Protein abundance in PaDBS1R1-resistant Klebsiella pneumoniae grown with the antimicrobial peptide (rows 1–567 of 1703)

A Klebsiella pneumoniae strain resistant to the antimicrobial peptide PaDBS1R1 was grown in LB broth containing the peptide at 5.8 µmol/L. Whole-cell proteins were then measured by label-free mass spectrometry. Cationic antimicrobial peptides like this one generally target the bacterial envelope.

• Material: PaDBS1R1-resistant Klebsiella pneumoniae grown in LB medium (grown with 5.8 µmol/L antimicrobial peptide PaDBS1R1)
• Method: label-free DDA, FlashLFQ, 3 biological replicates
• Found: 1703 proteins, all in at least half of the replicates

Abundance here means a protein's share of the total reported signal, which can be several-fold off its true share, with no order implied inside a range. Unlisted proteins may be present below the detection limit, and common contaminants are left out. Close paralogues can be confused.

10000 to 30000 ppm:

| gene | protein name |
| --- | --- |
| ahpC | Alkyl hydroperoxide reductase C |
| gapA | Glyceraldehyde-3-phosphate dehydrogenase |
| ompA | Outer membrane protein 3a (II*Gd) |
| tufA | Elongation factor Tu |

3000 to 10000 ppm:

| gene name | description |
| --- | --- |
| aceE | Pyruvate dehydrogenase E1 component |
| acnB | Aconitate hydratase B |
| acpP | Acyl carrier protein |
| argD | Acetylornithine/succinyldiaminopimelate aminotransferase |
| arnA | Bifunctional polymyxin resistance protein ArnA |
| atpA | ATP synthase subunit alpha |
| atpD | ATP synthase subunit beta |
| crr | Glucose-specific PTS system enzyme IIA component |
| cspE | Cold shock protein E |
| degP | Periplasmic serine endoprotease DegP-like |
| dnaK | Chaperone protein DnaK |
| eno | Enolase |
| fabG | 3-oxoacyl-[acyl-carrier-protein] reductase |
| fbaA | Fructose-bisphosphate aldolase |
| fkpA | Peptidyl-prolyl cis-trans isomerase |
| ftn | Ferritin |
| fusA | Elongation factor G |
| gltA | Citrate synthase |
| grcA | Autonomous glycyl radical cofactor |
| groEL | Chaperonin GroEL |
| groES | Co-chaperonin GroES |
| hns | DNA-binding protein |
| hupA | DNA-binding protein HU-alpha (HU-2) |
| icdA | Isocitrate dehydrogenase |
| KPN_00488 | 5-hydroxyisourate hydrolase |
| KPN_01492 | Glutamate dehydrogenase |
| KPN_02400 | Ribose-5-phosphate isomerase B |
| lpdA | Dihydrolipoyl dehydrogenase |
| lpp | Murein lipoprotein |
| mdh | Malate dehydrogenase |
| ndk | Nucleoside diphosphate kinase |
| pckA | Phosphoenolpyruvate carboxykinase (ATP) |
| pflB | Formate acetyltransferase 1 |
| pgk | Phosphoglycerate kinase |
| ppsA | Phosphoenolpyruvate synthase |
| rplA | Large ribosomal subunit protein uL1 |
| rplB | Large ribosomal subunit protein uL2 |
| rplC | Large ribosomal subunit protein uL3 |
| rplD | Large ribosomal subunit protein uL4 |
| rplE | Large ribosomal subunit protein uL5 |
| rplF | Large ribosomal subunit protein uL6 |
| rplI | Large ribosomal subunit protein bL9 |
| rplJ | Large ribosomal subunit protein uL10 |
| rplK | Large ribosomal subunit protein uL11 |
| rplL | Large ribosomal subunit protein bL12 |
| rplM | Large ribosomal subunit protein uL13 |
| rplN | Large ribosomal subunit protein uL14 |
| rplP | Large ribosomal subunit protein uL16 |
| rplQ | Large ribosomal subunit protein bL17 |
| rplT | Large ribosomal subunit protein bL20 |
| rplU | Large ribosomal subunit protein bL21 |
| rplV | Large ribosomal subunit protein uL22 |
| rplX | Large ribosomal subunit protein uL24 |
| rpmA | Large ribosomal subunit protein bL27 |
| rpmC | Large ribosomal subunit protein uL29 |
| rpoB | DNA-directed RNA polymerase subunit beta |
| rpsA | 30S ribosomal protein S1 |
| rpsB | Small ribosomal subunit protein uS2 |
| rpsC | Small ribosomal subunit protein uS3 |
| rpsD | Small ribosomal subunit protein uS4 |
| rpsE | Small ribosomal subunit protein uS5 |
| rpsF | Small ribosomal subunit protein bS6 |
| rpsG | Small ribosomal subunit protein uS7 |
| rpsH | Small ribosomal subunit protein uS8 |
| rpsI | Small ribosomal subunit protein uS9 |
| rpsJ | Small ribosomal subunit protein uS10 |
| rpsK | Small ribosomal subunit protein uS11 |
| rpsM | Small ribosomal subunit protein uS13 |
| rpsP | Small ribosomal subunit protein bS16 |
| rpsQ | Small ribosomal subunit protein uS17 |
| rpsT | 30S ribosomal protein S20 |
| rpsU | Small ribosomal subunit protein bS21 |
| sucB | Dihydrolipoyllysine-residue succinyltransferase component of 2-oxoglutarate dehydrogenase complex |
| sucC | Succinate--CoA ligase [ADP-forming] subunit beta |
| sucD | Succinate--CoA ligase |
| talB | Transaldolase |
| tig | Trigger factor |
| tsf | Elongation factor Ts |

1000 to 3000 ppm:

| symbol | description |
| --- | --- |
| accA | Acetyl-coenzyme A carboxylase carboxyl transferase subunit alpha |
| accB | Biotin carboxyl carrier protein of acetyl-CoA carboxylase |
| accC | Biotin carboxylase |
| aceF | Acetyltransferase component of pyruvate dehydrogenase complex |
| adhE | Aldehyde-alcohol dehydrogenase |
| adk | Adenylate kinase |
| alaS | Alanine--tRNA ligase |
| arcA | Negative response regulator of genes in aerobic pathways, (Sensors, ArcB and CpxA) |
| asd | Aspartate-semialdehyde dehydrogenase |
| asnS | Asparagine--tRNA ligase |
| aspA | Aspartate ammonia-lyase |
| aspC | Aminotransferase |
| aspS | Aspartate--tRNA ligase |
| astB | N-succinylarginine dihydrolase |
| atpF | ATP synthase subunit b |
| atpG | ATP synthase gamma chain |
| bcp | Bacterioferritin comigratory protein |
| bipA | GTP-binding elongation factor family protein |
| carB | Carbamoyl-phosphate synthase large chain |
| cchA | Detox protein |
| clpX | ATP-dependent Clp protease ATP-binding subunit ClpX |
| crp | Cyclic AMP receptor protein |
| cspC | Cold shock protein |
| cydA | Cytochrome d terminal oxidase, polypeptide subunit I |
| cyoA | Ubiquinol oxidase subunit 2 |
| cysK | Cysteine synthase |
| dapD | 2,3,4,5-tetrahydropyridine-2,6-dicarboxylate N-succinyltransferase |
| dhaD | Putative glycerol dehydrogenase |
| dhaT | 1,3-propanediol oxidoreductase |
| dksA | RNA polymerase-binding transcription factor DksA |
| eco | Ecotin |
| eda | Keto-hydroxyglutarate-aldolase/keto-deoxy-phosphogluconate aldolase |
| efp | Elongation factor P |
| fabB | 3-oxoacyl-(Acyl carrier protein) synthase |
| fabD | Malonyl CoA-acyl carrier protein transacylase |
| fabI | Enoyl-[acyl-carrier-protein] reductase |
| fbp | Fructose-1,6-bisphosphatase class 1 |
| fdhF | Uncharacterized protein |
| fdoH | Formate dehydrogenase iron-sulfur subunit |
| frr | Ribosome-recycling factor |
| ftsZ | Cell division protein FtsZ |
| fumA | Fumarate hydratase class I |
| galU | UTP--glucose-1-phosphate uridylyltransferase |
| gcvP | Glycine dehydrogenase (decarboxylating) |
| gcvT | Aminomethyltransferase |
| glnA | Glutamine synthetase |
| glnH | Glutamine ABC transporter periplasmic-binding protein |
| gltI | Glutamate/aspartate periplasmic binding protein |
| glyA | Serine hydroxymethyltransferase |
| gnd | 6-phosphogluconate dehydrogenase, decarboxylating |
| gpmA | 2,3-bisphosphoglycerate-dependent phosphoglycerate mutase |
| grpE | Protein GrpE |
| guaB | Inosine-5'-monophosphate dehydrogenase |
| hflB | ATP-dependent zinc metalloprotease FtsH |
| hflK | Protein HflK |
| hlpA | Periplasmic molecular chaperone for outer membrane proteins |
| hslU | ATP-dependent protease ATPase subunit HslU |
| htpG | Chaperone protein HtpG |
| hupB | DNA-binding protein HU-beta, NS1 (HU-1) |
| hutH | Histidine ammonia-lyase |
| hutU | Urocanate hydratase |
| ileS | Isoleucine--tRNA ligase |
| infB | Translation initiation factor IF-2 |
| kbl | 2-amino-3-ketobutyrate coenzyme A ligase |
| kdgK | Ketodeoxygluconokinase |
| kdsA | 2-dehydro-3-deoxyphosphooctonate aldolase |
| KPN78578_01770 | UPF0325 protein KPN78578_01770 |
| KPN78578_03700 | Nucleotide-binding protein KPN78578_03700 |
| KPN78578_15540 | UPF0482 protein KPN78578_15540 |
| KPN_00354 | Putative thiol-alkyl hydroperoxide reductase |
| KPN_00521 | Uncharacterized protein |
| KPN_01802 | Putative pyridoxal-dependent decarboxylase |
| lon | Lon protease |
| maeB | Phosphate acetyltransferase |
| metK | S-adenosylmethionine synthase |
| mglB | Galactose transport protein (ABC superfamily, peri_bind) |
| minD | Cell division inhibitor, a membrane ATPase, activates minC |
| mreB | Regulator of ftsI, penicillin binding protein 3, septation function |
| nuoG | NADH-quinone oxidoreductase |
| nusA | Transcription termination/antitermination protein NusA |
| oppA | Oligopeptide transport protein (ABC superfamily, peri_bind) |
| pal | Peptidoglycan-associated protein |
| pepN | Aminopeptidase N |
| pgm | Phosphoglucomutase |
| phoC | Acid phosphatase |
| pnp | Polyribonucleotide nucleotidyltransferase |
| ppa | Inorganic pyrophosphatase |
| prlC | Oligopeptidase A |
| proQ | RNA chaperone ProQ |
| prsA | Ribose-phosphate pyrophosphokinase |
| pta | Phosphate acetyltransferase |
| ptsH | PTS family Hpr protein, phosphohistidinoprotein-hexose phosphotransferase |
| ptsI | Phosphoenolpyruvate-protein phosphotransferase |
| purA | Adenylosuccinate synthetase |
| putA | Bifunctional protein PutA |
| pykA | Pyruvate kinase |
| pykF | Pyruvate kinase |
| pyrD | Dihydroorotate dehydrogenase (quinone) |
| pyrG | CTP synthase |
| rbsB | D-ribose periplasmic binding protein |
| rho | Transcription termination factor Rho |
| ribH | 6,7-dimethyl-8-ribityllumazine synthase |
| rpiA | Ribose-5-phosphate isomerase A |
| rplO | Large ribosomal subunit protein uL15 |
| rplR | Large ribosomal subunit protein uL18 |
| rplS | Large ribosomal subunit protein bL19 |
| rplY | Large ribosomal subunit protein bL25 |
| rpmB | Large ribosomal subunit protein bL28 |
| rpmD | Large ribosomal subunit protein uL30 |
| rpmE | Large ribosomal subunit protein bL31 |
| rpoA | DNA-directed RNA polymerase subunit alpha |
| rpoC | DNA-directed RNA polymerase subunit beta' |
| rpsL | Small ribosomal subunit protein uS12 |
| rpsN | 30S ribosomal protein S14 |
| rpsO | Small ribosomal subunit protein uS15 |
| rpsR | Small ribosomal subunit protein bS18 |
| rpsS | Small ribosomal subunit protein uS19 |
| sdhA | Succinate dehydrogenase flavoprotein subunit |
| sdhB | Succinate dehydrogenase iron-sulfur subunit |
| secA | Protein translocase subunit SecA |
| secB | Protein-export protein SecB |
| serS | Serine--tRNA ligase |
| slyB | Putative outer membrane lipoprotein |
| sodA | Superoxide dismutase |
| sodB | Superoxide dismutase |
| sspA | Stringent starvation protein A |
| sucA | 2-oxoglutarate decarboxylase |
| thrS | Threonine--tRNA ligase |
| tktA | Transketolase |
| tolB | Tol-Pal system protein TolB |
| tpiA | Triosephosphate isomerase |
| trpS | Tryptophan--tRNA ligase |
| trxA | Thioredoxin |
| udp | Uridine phosphorylase |
| uspA | Universal stress protein |
| valS | Valine--tRNA ligase |
| wrbA | NAD(P)H dehydrogenase (quinone) |
| yajG | Putative lipoprotein |
| ybdQ | Usp domain-containing protein |
| yfiA | Putative yhbH sigma 54 modulator |
| ygdH | Pyrimidine/purine nucleotide 5'-monophosphate nucleosidase |
| yiaD | Putative outer membrane protein |
| yjgF | Uncharacterized protein |
| yjjK | Putative ATP-binding component of a transport system |
| ynaF | Usp domain-containing protein |
| yqjD | Uncharacterized protein |

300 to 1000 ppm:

| gene | protein |
| --- | --- |
| accD | Acetyl-coenzyme A carboxylase carboxyl transferase subunit beta |
| ackA | Acetate kinase |
| acnA | Aconitate hydratase |
| acrA | Acridine efflux pump |
| acrB | Efflux pump membrane transporter |
| acs | Acetyl-coenzyme A synthetase |
| add | Adenosine deaminase |
| adhP | Alcohol dehydrogenase |
| agp | Glucose-1-phosphatase |
| ahpF | Alkyl hydroperoxide reductase subunit, FAD/NAD(P)-binding protein |
| aldB | Aldehyde dehydrogenase B (Lactaldehyde dehydrogenase) |
| aphA | Class B acid phosphatase |
| argG | Argininosuccinate synthase |
| argS | Arginine--tRNA ligase |
| arnB | UDP-4-amino-4-deoxy-L-arabinose--oxoglutarate aminotransferase |
| arnC | Undecaprenyl-phosphate 4-deoxy-4-formamido-L-arabinose transferase |
| arnD | Probable 4-deoxy-4-formamido-L-arabinose-phosphoundecaprenol deformylase ArnD |
| aroB | 3-dehydroquinate synthase |
| aroE | Shikimate dehydrogenase (NADP(+)) |
| aroK | Shikimate kinase 1 |
| astE | Succinylglutamate desuccinylase |
| atpC | ATP synthase epsilon chain |
| atpH | ATP synthase subunit delta |
| bamA | Outer membrane protein assembly factor BamA |
| betB | NAD/NADP-dependent betaine aldehyde dehydrogenase |
| cadA | Lysine decarboxylase 1 |
| carA | Carbamoyl-phosphate synthase small chain |
| cbiH | TP_methylase domain-containing protein |
| cbiL | TP_methylase domain-containing protein |
| clpA | ATP-binding component of serine protease |
| clpB | Chaperone protein ClpB |
| clpP | ATP-dependent Clp protease proteolytic subunit |
| cpxR | Response regulator in two-component regulatory system with CpxA, regulates expression of stress-related genes (OmpR family) |
| cutF | Copper homeostasis protein |
| cybC | Cytochrome b(562) |
| cyoB | Cytochrome o ubiquinol oxidase subunit I |
| cysD | Sulfate adenylyltransferase subunit 2 |
| cysS | Cysteine--tRNA ligase |
| dacA | D-alanyl-D-alanine carboxypeptidase, fraction A penicillin-binding protein 5 |
| dacC | D-alanyl-D-alanine carboxypeptidase penicillin-binding protein 6 |
| dadA | D-amino acid dehydrogenase |
| dapA | 4-hydroxy-tetrahydrodipicolinate synthase |
| dcrB | Periplasmic protein |
| deaD | ATP-dependent RNA helicase DeaD |
| degQ | Periplasmic serine endoprotease DegP-like |
| deoB | Phosphopentomutase |
| deoC | Deoxyribose-phosphate aldolase |
| deoD | Purine nucleoside phosphorylase DeoD-type |
| dfp | Coenzyme A biosynthesis bifunctional protein CoaBC |
| dhaK | Putative dihydroxyacetone kinase, N-terminal domain |
| dnaJ | Chaperone protein DnaJ |
| dppA | Dipeptide transport protein |
| dps | DNA protection during starvation protein |
| dsbA | Thiol:disulfide interchange protein |
| dut | Deoxyuridine 5'-triphosphate nucleotidohydrolase |
| eutB | Ethanolamine ammonia-lyase, heavy chain |
| eutC | Ethanolamine ammonia-lyase light chain |
| eutE | Ethanolamine utilization protein |
| eutQ | Putative regulator of ethanolamine utilization |
| fabF | 3-oxoacyl-[acyl-carrier-protein] synthase 2 |
| fabH | Beta-ketoacyl-[acyl-carrier-protein] synthase III |
| fabZ | 3-hydroxyacyl-[acyl-carrier-protein] dehydratase FabZ |
| fdoG | Uncharacterized protein |
| ffh | Signal recognition particle protein |
| fimA | Major type 1 subunit fimbrin (Pilin) |
| fimC | Periplasmic chaperone |
| fis | DNA-binding protein Fis |
| fklB | Peptidyl-prolyl cis-trans isomerase |
| folD | Bifunctional protein FolD |
| frdA | Fumarate reductase flavoprotein subunit |
| frdB | Succinate dehydrogenase iron-sulfur subunit |
| fre | NAD(P)H-flavin reductase |
| ftsY | Signal recognition particle receptor FtsY |
| fumB | Fumarate hydratase class I |
| fur | Ferric uptake regulation protein |
| galE | UDP-glucose 4-epimerase |
| galF | UDP-glucose pyrophosphorylase |
| galK | Galactokinase |
| garR | 2-hydroxy-3-oxopropionate reductase |
| gdhA | Glutamate dehydrogenase |
| gldA | Glycerol dehydrogenase |
| glk | Glucokinase |
| glmM | Phosphoglucosamine mutase |
| glmS | Glutamine--fructose-6-phosphate aminotransferase [isomerizing] |
| glnS | Glutamine--tRNA ligase |
| gltX | Glutamate--tRNA ligase |
| glyQ | Glycine--tRNA ligase alpha subunit |
| glyS | Glycine--tRNA ligase beta subunit |
| gmhA | Phosphoheptose isomerase |
| gor | Glutathione reductase |
| greA | Transcription elongation factor GreA |
| grxC | Glutaredoxin |
| gshB | Glutathione synthetase |
| gst | Glutathionine S-transferase |
| guaA | GMP synthase [glutamine-hydrolyzing] |
| guaC | GMP reductase |
| gyrA | DNA gyrase subunit A |
| gyrB | DNA gyrase subunit B |
| hemL | Glutamate-1-semialdehyde 2,1-aminomutase |
| hemX | Uroporphyrinogen III methylase |
| hflC | Protein HflC |
| hisS | Histidine--tRNA ligase |
| hldD | ADP-L-glycero-D-manno-heptose-6-epimerase |
| hslO | 33 kDa chaperonin |
| hutG | Formimidoylglutamase |
| hutI | Imidazolonepropionase |
| ihfA | Integration host factor subunit alpha |
| ilvC | Ketol-acid reductoisomerase (NADP(+)) |
| ilvE | Branched-chain-amino-acid aminotransferase |
| infA | Translation initiation factor IF-1 |
| infC | Translation initiation factor IF-3 |
| iolE | Inosose dehydratase |
| iolG | Inositol 2-dehydrogenase |
| iscS | Cysteine desulfurase IscS |
| ispF | 2-C-methyl-D-erythritol 2,4-cyclodiphosphate synthase |
| katG | Catalase-peroxidase |
| kduD | Putative 2-deoxy-D-gluconate 3-dehydrogenase |
| KPN78578_04440 | Nucleoid-associated protein KPN78578_04440 |
| KPN78578_06520 | UPF0250 protein KPN78578_06520 |
| KPN78578_10500 | UPF0502 protein KPN78578_10500 |
| KPN78578_10770 | UPF0227 protein KPN78578_10770 |
| KPN78578_23430 | Probable transcriptional regulatory protein KPN78578_23430 |
| KPN78578_33300 | Probable Fe(2+)-trafficking protein |
| KPN_00331 | Uncharacterized protein conserved in bacteria |
| KPN_00381 | Oxidoreductase |
| KPN_00497 | DUF1471 domain-containing protein |
| KPN_01371 | Putative oxidoreductase |
| KPN_01487 | Putative multidrug resistance efflux pump |
| KPN_01491 | Putative oxidoreductase, aldo/keto reductase family |
| KPN_01494 | Arginine N-succinyltransferase |
| KPN_01553 | SIS domain-containing protein |
| KPN_01629 | Putative oxidoreductase |
| KPN_01753 | Putative ABC-type spermidine/putrescine transport systems |
| KPN_01758 | Putative cell envelope integrity inner membrane protein TolA |
| KPN_01803 | 8-amino-7-oxononanoate synthase |
| KPN_01911 | DUF406 domain-containing protein |
| KPN_01952 | S-(hydroxymethyl)glutathione dehydrogenase |
| KPN_02004 | Cytokinin riboside 5'-monophosphate phosphoribohydrolase |
| KPN_02014 | Carbonic anhydrase |
| KPN_02398 | Putative oligogalacturonide transporter |
| KPN_02441 | Putative dehydrogenase |
| KPN_02577 | Putative phospho-beta-glucosidase |
| KPN_03022 | BON domain-containing protein |
| KPN_03300 | DUF1889 family protein |
| KPN_03825 | Putative aminotransferase class-III |
| KPN_04368 | Putative PEP-dependent phosphotransferase enzyme III |
| KPN_04369 | Putative phosphotransferase system, lactose/cellobiose-specific IIB subunit |
| KPN_04471 | Putative fimbrial-like protein |
| KPN_04513 | Putative polysaccharide deacetylase |
| KPN_04514 | PgaA membrane beta barrel domain-containing protein |
| KPN_04670 | Putative aldehyde dehydrogenase |
| KPN_04673 | Putative carbohydrate kinase |
| KPN_04674 | Putative acetolactate synthase large subunit |
| KPN_04773 | Putative porin |
| KPN_04807 | Putative glucosamine-fructose-6-phosphate aminotransferase |
| ldhA | D-lactate dehydrogenase |
| lepA | Elongation factor 4 |
| leuS | Leucine--tRNA ligase |
| lldD | L-lactate dehydrogenase |
| lrp | Regulator for leucine (Or lrp) regulon and high-affinity branched-chain amino acid transport system |
| lysS | Lysine--tRNA ligase |
| maeA | NAD-dependent malic enzyme |
| malE | Maltodextrin-binding protein |
| manA | Mannose-6-phosphate isomerase |
| manX | PTS enzyme IIAB, mannose-specific |
| map | Methionine aminopeptidase |
| mdoG | Glucans biosynthesis protein G |
| menB | 1,4-dihydroxy-2-naphthoyl-CoA synthase |
| metG | Methionine--tRNA ligase |
| mfd | Transcription-repair-coupling factor |
| minE | Cell division topological specificity factor |
| mrcB | Penicillin-binding protein 1B |
| mtlA | PTS family enzyme IICB/enzyme IIA |
| mtnN | 5'-methylthioadenosine/S-adenosylhomocysteine nucleosidase |
| mukB | Chromosome partition protein MukB |
| murA | UDP-N-acetylglucosamine 1-carboxyvinyltransferase |
| murE | UDP-N-acetylmuramoyl-L-alanyl-D-glutamate--2,6-diaminopimelate ligase |
| nagB | Glucosamine-6-phosphate deaminase |
| nagE | PTS family enzyme IIC/enzyme IIB/enzyme IIC |
| nfuA | Fe/S biogenesis protein NfuA |
| nlpB | Outer membrane protein assembly factor BamC |
| nqrA | Na(+)-translocating NADH-quinone reductase subunit A |
| nrdA | Ribonucleoside-diphosphate reductase |
| nrdB | Ribonucleotide-diphosphate reductase beta subunit |
| nuoB | NADH-quinone oxidoreductase subunit B |
| nuoC | NADH-quinone oxidoreductase subunit C/D |
| nuoE | ATP synthase subunit E |
| nuoF | NADH-quinone oxidoreductase subunit F |
| nusB | Transcription antitermination protein NusB |
| nusG | Transcription termination/antitermination protein NusG |
| ompR | Osmolarity response regulator |
| oppD | Oligopeptide transporter ATP-binding component |
| oppF | ATP-binding protein of oligopeptide ABC transport system |
| osmE | Activator of ntrL protein |
| panC | Pantothenate synthetase |
| pduA | Propanediol utilization: polyhedral bodies |
| pduD | Propanediol utilization: dehydratase, medium subunit |
| pduE | Propanediol utilization: dehydratase, small subunit |
| pduJ | Propanediol utilization: polyhedral bodies |
| pdxB | Erythronate-4-phosphate dehydrogenase |
| pepA | Probable cytosol aminopeptidase |
| pepB | Peptidase B |
| pepD | Aminoacyl-histidine dipeptidase (Peptidase D) |
| pepQ | Xaa-Pro dipeptidase |
| pfkA | ATP-dependent 6-phosphofructokinase |
| pfkB | Phosphofructokinase |
| pgi | Glucose-6-phosphate isomerase |
| pgl | 6-phosphogluconolactonase |
| pheS | Phenylalanine--tRNA ligase alpha subunit |
| pheT | Phenylalanine--tRNA ligase beta subunit |
| phoP | Response regulator in two-component regulatory system with PhoQ, regulates gene expression at low |
| plsB | Glycerol-3-phosphate acyltransferase |
| pmbA | Maturation of antibiotic MccB17 |
| pntB | NAD(P) transhydrogenase subunit beta |
| polA | DNA polymerase I |
| polB | DNA polymerase |
| ppiA | Peptidyl-prolyl cis-trans isomerase |
| ppiB | Peptidyl-prolyl cis-trans isomerase |
| ppiD | Peptidylprolyl isomerase |
| proC | Pyrroline-5-carboxylate reductase |
| proS | Proline--tRNA ligase |
| proX | Glycine/betaine/proline transport protein (ABC superfamily, peri_bind) |
| psd | Phosphatidylserine decarboxylase proenzyme |
| ptsG | PTS family enzyme IIC/enzyme IIB |
| purB | Adenylosuccinate lyase |
| purC | Phosphoribosylaminoimidazole-succinocarboxamide synthase |
| purH | Bifunctional purine biosynthesis protein PurH |
| purL | Phosphoribosylformylglycinamidine synthase |
| pyrE | Orotate phosphoribosyltransferase |
| pyrH | Uridylate kinase |
| rbsK | Ribokinase |
| rcsB | Transcriptional regulatory protein RcsB |
| recA | Protein RecA |
| rihA | Pyrimidine-specific ribonucleoside hydrolase RihA |
| rnb | Exoribonuclease 2 |
| rne | Ribonuclease E |
| rng | Ribonuclease G |
| rnk | Regulator of nucleoside diphosphate kinase |
| rnr | Ribonuclease R |
| rpe | Ribulose-phosphate 3-epimerase |
| rph | Ribonuclease PH |
| rplW | 50S ribosomal protein L23 |
| rpoD | RNA polymerase sigma factor RpoD |
| rpoZ | DNA-directed RNA polymerase subunit omega |
| sdaB | L-serine dehydratase |
| sdaC | Probable serine transporter |
| secD | Protein translocase subunit SecD |
| selD | Selenide, water dikinase |
| seqA | Negative modulator of initiation of replication |
| serC | Phosphoserine aminotransferase |
| slyD | Peptidyl-prolyl cis-trans isomerase |
| solA | N-methyl-L-tryptophan oxidase |
| spy | Periplasmic protein |
| ssb1 | Single-stranded DNA-binding protein 1 |
| sseA | Sulfurtransferase |
| sthA | Soluble pyridine nucleotide transhydrogenase |
| stpA | DNA-binding protein |
| suhB | Inositol-1-monophosphatase |
| surA | Chaperone SurA |
| talA | Transaldolase |
| tdcB | Threonine dehydratase |
| tdcE | Probable formate acetyltransferase 3 |
| tdh | L-threonine 3-dehydrogenase |
| thrC | Threonine synthase |
| thyA | Thymidylate synthase |
| tldD | Suppresses inhibitory activity of CsrA |
| tmaR | Pole-localizer protein TmaR |
| tolC | Outer membrane channel protein |
| treB | PTS family enzyme IIBC, trehalose(Maltose)-specific |
| treC | Trehalase 6-P hydrolase |
| trxB | Thioredoxin reductase |
| tsx | Nucleoside channel receptor of phage T6 and colicin K |
| tyrB | Aminotransferase |
| tyrS | Tyrosine--tRNA ligase |
| ugd | UDP-glucose 6-dehydrogenase |
| uge | Uridine diphosphate galacturonate 4-epimerase |
| upp | Uracil phosphoribosyltransferase |
| wecC | UDP-N-acetyl-D-mannosamine dehydrogenase |
| wza | CPS export-outer membrane protein |
| yajC | Sec translocon accessory complex subunit YajC |
| ybbK | Putative protease |
| ybbN | Putative thioredoxin protein |
| ybhC | Pectinesterase |
| ybiS | Uncharacterized protein |
| ybjP | Putative lipoprotein |
| ycaO | YcaO domain-containing protein |
| yccU | CoA_binding domain-containing protein |
| ychF | Ribosome-binding ATPase YchF |
| yciN | Uncharacterized protein |
| yciT | Putative DEOR-type transcriptional regulator |
| ydaA | Conserved protein, adenine nucleotide-binding domain |
| ydcL | Uncharacterized protein |
| ydfG | Putative oxidoreductase |
| ydgA | Uncharacterized protein |
| ydgH | Uncharacterized protein |
| ydhD | Glutaredoxin |
| ydhF | Putative oxidoreductase, NAD(P)-linked |
| yeaD | Putative glucose-6-phosphate 1-epimerase |
| yeaG | AAA_PrkA domain-containing protein |
| yebR | GAF domain-containing protein |
| yfbQ | Aspartate aminotransferase |
| yfbT | Putative phosphatase |
| yfbU | Uncharacterized protein |
| yfeX | Uncharacterized protein |
| yfgD | Arsenate reductase |
| yfgL | Outer membrane protein assembly factor BamB |
| yfgM | TPR_21 domain-containing protein |
| yfiO | Outer membrane protein assembly factor BamD |
| ygaG | S-ribosylhomocysteine lyase |
| ygaM | Uncharacterized protein |
| ygdR | Uncharacterized protein |
| ygfZ | tRNA-modifying protein YgfZ |
| yggB | Component of the MscS mechanosensitive channel |
| yggE | Putative actin |
| yggL | Uncharacterized protein |
| ygiF | Uncharacterized protein |
| yhbG | Putative ATP-binding component of a transport system |
| yhbH | Probable sigma-54 modulation protein |
| yhcB | Uncharacterized protein |
| yheO | Putative regulator |
| yhgF | S1 motif domain-containing protein |
| yiaF | Uncharacterized protein |
| yibN | Putative phosphatase |
| yibO | 2,3-bisphosphoglycerate-independent phosphoglycerate mutase |
| yicC | Putative alpha helix protein |
| yidC | Membrane protein insertase YidC |
| yieF | Putative oxidoreductase, flavoprotein |
| yieL | Putative xylanase |
| yifE | Putative transcriptional regulator with pssR |
| yihD | Uncharacterized protein |
| yjcE | Putative sodium:hydrogen antiporter (CPA1 family) |
| yjeI | Uncharacterized protein |
| yqhD | Putative alcohol dehydrogenase |
| yraP | Putative periplasmic protein |
| yrbC | Putative transport protein (ABC superfamily, atp_bind and membrane) |
| yrbD | Putative transport protein (ABC superfamily, peri_bind) |
| zapB | Cell division protein ZapB |
| zraP | Zinc resistance-associated protein |
| zwf | Glucose-6-phosphate 1-dehydrogenase |

Translation machinery, glycolytic and TCA-cycle enzymes, and the outer membrane protein OmpA dominate the top of the list. The chaperones GroEL, GroES and DnaK and the periplasmic protease DegP also rank highly.